**MYL10 Myosin light chain 10 in Homo sapiens**

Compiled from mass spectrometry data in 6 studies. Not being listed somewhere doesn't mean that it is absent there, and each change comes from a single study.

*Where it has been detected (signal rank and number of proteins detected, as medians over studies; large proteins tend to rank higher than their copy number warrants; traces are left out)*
- thoracic aorta | #1300 of 6800 (1 study)
- peripheral blood mononuclear cells | #3200 of 6300 (1 study)
- colorectal tumor | #6200 of 10000 (1 study)

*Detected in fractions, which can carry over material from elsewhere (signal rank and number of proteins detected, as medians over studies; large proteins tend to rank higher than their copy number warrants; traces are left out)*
- A549 cells, early endosomes (Homo sapiens with Influenza A virus) | #1700 of 7400 (1 study)
- A549 cells, late endosomes (Homo sapiens with Influenza A virus) | #1800 of 7200 (1 study)

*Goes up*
- compound T (48 h) vs DMSO [human LNCaP cells]: 1.7-fold (n=3)

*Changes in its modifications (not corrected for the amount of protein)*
- S45 phosphorylation (Q9BUA6): 10% serum (10 min) vs untreated [human cardiac myocytes (HCM) in culture]: 4.8-fold lower (n=4)